**Trak1 – Trafficking kinesin-binding protein 1 in Mus musculus**

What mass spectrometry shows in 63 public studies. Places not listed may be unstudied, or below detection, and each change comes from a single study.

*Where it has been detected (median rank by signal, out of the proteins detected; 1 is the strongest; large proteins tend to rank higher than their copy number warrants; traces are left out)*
intestinal epithelial cells — no. 1900 of 7300 (1 study)
diaphragm — no. 1700 of 6100 (1 study)
femur — no. 1900 of 6200 (1 study)
heart left ventricle — no. 1700 of 5000 (3 studies, 1600 to 2100)
colon epithelium (Mus musculus with Citrobacter rodentium) — no. 2300 of 6300 (1 study)
pelvis — no. 2300 of 6100 (1 study)
right ventricle — no. 2200 of 4900 (3 studies, 1800 to 2300)
forearm bone — no. 2600 of 6400 (1 study)
left ventricle — no. 2300 of 4900 (4 studies, 1900 to 2700)
heart — no. 2300 of 4500 (20 studies, middle half 1600 to 2700)
left atrium — no. 2500 of 5500 (1 study)
MIN6 cells — no. 3100 of 8300 (1 study)
right atrium — no. 2500 of 5500 (1 study)
colon epithelial cells — no. 3200 of 7300 (2 studies, 3100 to 3200)
skeletal muscle — no. 3000 of 6200 (2 studies, 1700 to 4300)
cerebral cortex — no. 4300 of 8600 (1 study)
cortical neurons — no. 4300 of 8600 (1 study)
liver — no. 4200 of 7800 (3 studies, 2500 to 5900)
spinal cord stem cell cultures — no. 4300 of 7700 (1 study)
microglia — no. 4000 of 6300 (1 study)
thalamus — no. 5100 of 8800 (1 study)
striatum — no. 5100 of 8800 (1 study)
brain — no. 5400 of 9700 (2 studies, 5000 to 5800)
hippocampus — no. 5100 of 7300 (5 studies, 1700 to 5200)
kidney — no. 6300 of 11000 (1 study)

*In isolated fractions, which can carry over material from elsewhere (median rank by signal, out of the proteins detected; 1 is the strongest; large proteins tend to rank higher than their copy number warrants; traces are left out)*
heart, membranes — no. 640 of 4900 (1 study)
heart, mitochondria — no. 350 of 1300 (1 study)

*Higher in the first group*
liver of male C57BL/6J mice | cold (5 °C) vs thermoneutral (30 °C), 3 weeks | 1.9-fold (n=8)
allograft tumors of mouse melanoma cells grown in C57BL/6 mice | Ndufs4 knockout vs non-targeting control | 1.5-fold (n=4)

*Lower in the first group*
EpCAM+ colonic epithelial cells sorted from distal colon of C57BL/6 mice | wild-type C. rodentium-attached cells (6 dpi) vs uninfected | 2.3-fold (n=3)
EpCAM+ colonic epithelial cells sorted from distal colon of C57BL/6 mice | CRM12 C. rodentium-attached cells (6 dpi) vs uninfected | 2.2-fold (n=3)
ultrapure mitochondria isolated from hearts of 11-week-old mice | Ssbp1 knockout vs control | 1.6-fold (n=5)
ultrapure mitochondria isolated from hearts of 17-week-old mice | Ssbp1 knockout vs control | 2.5-fold (n=5)
heart tissue of mice | heterozygous Chchd10 mutant knock-in vs wild type | 2-fold (n=4)
heart of young mice | cardiac-specific Cox10 knockout vs wild type | 1.5-fold (n=5)
Percoll-purified mitochondria from hearts of mice | Polrmt knockout vs control | 1.5-fold (n=9)
Percoll-purified mitochondria from hearts of mice | Mterf4 knockout vs control | quantified only in Mterf4 control (n=4)
primary hepatocytes isolated from liver of adult male C57BL/6NTac mice and 2D-cultured vs liver of adult male C57BL/6NTac mice | 24 h 2D culture of primary hepatocytes vs whole liver | 1.9-fold (n=8)
right ventricle of mice | Pkp2 conditional knockout vs control | 1.5-fold (n=5)
sciatic nerve of 4-week-old male mice | spared nerve injury vs sham surgery, 14 days after | 1.7-fold (n=6)

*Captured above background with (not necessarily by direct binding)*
streptavidin pull-downs of biotinylated proteins from cortex of adult mice with astrocyte-specific AAV expression | astrocyte TurboID pull-down vs tdTomato control pull-down, both PBS-injected | quantified only in TurboID PBS (n=3)

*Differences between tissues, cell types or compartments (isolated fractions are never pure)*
heart tissue of mice | right atrium vs right ventricle | 1.9-fold lower (n=3)

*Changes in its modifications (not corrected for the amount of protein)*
S184 phosphorylation (Q6PD31): mouse 3T3-L1 adipocytes differentiated in culture | TNF vs untreated, both unstimulated | 1.8-fold lower (n=4)
S199 phosphorylation (Q6PD31): mouse 3T3-L1 adipocytes differentiated in culture | dexamethasone vs untreated, both insulin-stimulated | 2.2-fold higher (n=4)
S199 phosphorylation (Q6PD31): mouse 3T3-L1 adipocytes differentiated in culture | antimycin A vs untreated, both insulin-stimulated | 3.2-fold higher (n=4)
S199 phosphorylation (Q6PD31): mouse 3T3-L1 adipocytes differentiated in culture | dexamethasone vs untreated, both unstimulated | 3-fold higher (n=4)
S199 phosphorylation (Q6PD31): mouse 3T3-L1 adipocytes differentiated in culture | antimycin A vs untreated, both unstimulated | 2.9-fold higher (n=4)
S199 phosphorylation (Q6PD31): mouse embryonic stem cells (E14TG2a) differentiated towards epiblast-like cells | 72 h of epiblast-like cell induction vs untreated | quantified only in 0 min (n=4)
S202 phosphorylation (Q6PD31): mouse 3T3-L1 adipocytes differentiated in culture | dexamethasone vs untreated, both insulin-stimulated | 4.3-fold higher (n=4)
S202 phosphorylation (Q6PD31): mouse 3T3-L1 adipocytes differentiated in culture | antimycin A vs untreated, both insulin-stimulated | 6.2-fold higher (n=4)
S202 phosphorylation (Q6PD31): mouse 3T3-L1 adipocytes differentiated in culture | dexamethasone vs untreated, both unstimulated | 4.8-fold higher (n=4)
S202 phosphorylation (Q6PD31): mouse 3T3-L1 adipocytes differentiated in culture | antimycin A vs untreated, both unstimulated | 6.5-fold higher (n=4)
S202 phosphorylation (Q6PD31): mouse embryonic stem cells (E14TG2a) differentiated towards epiblast-like cells | 72 h of epiblast-like cell induction vs untreated | quantified only in 0 min (n=4)
S532 phosphorylation (Q6PD31): mouse 3T3-L1 adipocytes differentiated in culture | chronic insulin vs untreated, both insulin-stimulated | 2.2-fold higher (n=4)
S532 phosphorylation (Q6PD31): mouse 3T3-L1 adipocytes differentiated in culture | TNF vs untreated, both insulin-stimulated | 1.6-fold lower (n=4)
S534 phosphorylation (Q6PD31): 3T3-L1 adipocytes differentiated in culture from fibroblasts | insulin stimulation vs no insulin, both untreated | 1.7-fold lower (n=4)
S534 phosphorylation (Q6PD31): mouse 3T3-L1 adipocytes differentiated in culture | LY2090314 (100 nM, 20 min) vs DMSO | 1.9-fold lower (n=4)
S534 phosphorylation (Q6PD31): mouse 3T3-L1 adipocytes differentiated in culture | chronic insulin vs untreated, both insulin-stimulated | 2.1-fold higher (n=4)
S543 phosphorylation (Q6PD31): mouse 3T3-L1 adipocytes differentiated in culture | insulin (100 nM, 10 min) vs no insulin, in MPQ-treated cells | quantified only in MPQ insulin (n=4)
S716 phosphorylation (Q6PD31): mouse 3T3-L1 adipocytes differentiated in culture | insulin (100 nM, 10 min) vs no insulin, in control cells | 1.6-fold lower (n=6)
S716 phosphorylation (Q6PD31): mouse 3T3-L1 adipocytes differentiated in culture | dexamethasone vs untreated, both insulin-stimulated | 2.1-fold higher (n=4)
S716 phosphorylation (Q6PD31): mouse 3T3-L1 adipocytes differentiated in culture | dexamethasone vs untreated, both unstimulated | 1.8-fold higher (n=4)
S716 phosphorylation (Q6PD31): mouse 3T3-L1 adipocytes differentiated in culture | TNF vs untreated, both unstimulated | 2-fold lower (n=4)
S716 phosphorylation (Q6PD31): ULK1/ULK2 double knockout mouse embryonic fibroblasts | HBSS starvation (1 h) vs fed DMEM, in ULK1-re-expressing cells | 1.6-fold higher (n=5)
S782 phosphorylation (Q6PD31): mouse 3T3-L1 adipocytes differentiated in culture | insulin (100 nM, 10 min) vs no insulin, in control cells | 3.4-fold higher (n=6)
T192 phosphorylation (Q6PD31): mouse 3T3-L1 adipocytes differentiated in culture | dexamethasone vs untreated, both unstimulated | 1.9-fold lower (n=4)
T536 phosphorylation (Q6PD31): 3T3-L1 adipocytes differentiated in culture from fibroblasts | insulin stimulation vs no insulin, both untreated | 1.7-fold lower (n=4)
T536 phosphorylation (Q6PD31): mouse 3T3-L1 adipocytes differentiated in culture | chronic insulin vs untreated, both insulin-stimulated | 2-fold higher (n=4)
T778 phosphorylation (Q6PD31): mouse 3T3-L1 adipocytes differentiated in culture | insulin (100 nM, 10 min) vs no insulin, in MPQ-treated cells | 3.5-fold higher (n=4)